== Chlamydomonas reinhardtii Fatty acid photodecarboxylase, chloroplastic (FAP) ==

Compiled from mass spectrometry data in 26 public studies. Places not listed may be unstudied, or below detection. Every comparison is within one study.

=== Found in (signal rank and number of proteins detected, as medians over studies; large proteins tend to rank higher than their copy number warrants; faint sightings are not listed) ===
  cultured cells — rank 330 of 2300 (21 studies, middle half 230 to 450)

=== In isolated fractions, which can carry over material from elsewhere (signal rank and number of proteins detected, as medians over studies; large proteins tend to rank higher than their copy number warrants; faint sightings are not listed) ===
  chloroplasts, low-density membrane — rank 15 of 210 (1 study)
  cultured cells, thylakoids — rank 130 of 2200 (1 study)
  cultured cells, thylakoid membranes — rank 160 of 1300 (1 study)
  cultured cells, membranes — rank 230 of 1800 (1 study)

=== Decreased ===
  high light for 24 h vs normal light, in Chlamydomonas reinhardtii cells grown photoautotrophically in TP medium (strains CC-124, CC-125 and CC-4375 IFT46::YFP): 3.3-fold (n=12)
  very low CO2 (24 h) vs high CO2, in wild type, in Chlamydomonas reinhardtii CC-4349 cells grown photoautotrophically: 1.6-fold (n=6)

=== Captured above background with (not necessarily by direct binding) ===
  uL5c-HA pull-down vs untagged control, both after 15 min at 40 °C, in anti-HA pull-downs of plastid ribosomes (uL5c-HA) from Chlamydomonas reinhardtii CC-1690 cells vs anti-HA pull-downs from Chlamydomonas reinhardtii CC-1690 cells without HA-tagged protein: 6.8-fold (n=3)
  uL5c-HA pull-down vs untagged control, both after 180 min at 40 °C, in anti-HA pull-downs of plastid ribosomes (uL5c-HA) from Chlamydomonas reinhardtii CC-1690 cells vs anti-HA pull-downs from Chlamydomonas reinhardtii CC-1690 cells without HA-tagged protein: 21-fold (n=3)

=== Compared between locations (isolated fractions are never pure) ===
  low-density membrane vs thylakoid membrane, in chloroplast membrane fractions from Chlamydomonas reinhardtii cells: 67-fold higher (n=2)